# Homo sapiens F-box-like/WD repeat-containing protein TBL1Y (TBL1Y) [Q9BQ87]

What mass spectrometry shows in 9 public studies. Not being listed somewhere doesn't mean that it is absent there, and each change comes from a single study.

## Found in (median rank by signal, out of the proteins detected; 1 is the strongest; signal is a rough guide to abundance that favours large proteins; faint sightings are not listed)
* ventricular zone	rank 1200 of 2600 (1 study)
* cortical plate	rank 1700 of 2600 (1 study)
* Mast97 cells	rank 3500 of 8700 (1 study)
* MAST109 cells	rank 3500 of 8700 (1 study)
* KCNR cells	rank 3800 of 8700 (1 study)
* BT-474 cells	rank 5100 of 8000 (2 studies, 3800 to 6400)

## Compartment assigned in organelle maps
* nucleus	NCI-H1975 cells, NCI-H2009 cells, NCI-H727 cells

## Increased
* human K562 chronic myeloid leukemia cells and their imatinib-resistant derivative ImR; imatinib-resistant ImR vs parental K562, both drug-free: 1.5× (n=4)
* early-stage non-small cell lung cancer tumours; large cell neuroendocrine carcinoma vs adenocarcinoma: 1.4× (n=10)
* human SU-DHL-6 diffuse large B cell lymphoma cells; EZH2 inhibitor vs DMSO: 1.5× (n=4)

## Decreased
* human HEK293T cells; MG132 vs DMSO in complete medium: 2.1× (n=4)
* human HEK293T cells; MG132 vs DMSO in cysteine-free medium: 1.7× (n=4)